== Danio rerio heat shock protein family, alpha-crystallin-related, b7 (hspb7) ==

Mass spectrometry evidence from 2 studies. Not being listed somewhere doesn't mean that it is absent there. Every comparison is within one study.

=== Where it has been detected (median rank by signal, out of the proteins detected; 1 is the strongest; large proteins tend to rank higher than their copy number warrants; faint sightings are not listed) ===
* ventricle  rank 320 of 5000 (1 study)
* atrium  rank 510 of 5300 (1 study)
* heart atrium  rank 280 of 830 (1 study)